# Cdh8, Cadherin-8 in Rattus norvegicus

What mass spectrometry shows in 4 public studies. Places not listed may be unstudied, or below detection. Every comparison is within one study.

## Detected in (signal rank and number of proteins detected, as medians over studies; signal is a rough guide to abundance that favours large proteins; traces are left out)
lateral septum | no. 2400 of 3800 (1 study)
hippocampus | no. 4300 of 8500 (2 studies, 4200 to 4400)
frontal cortex | no. 3900 of 6700 (1 study)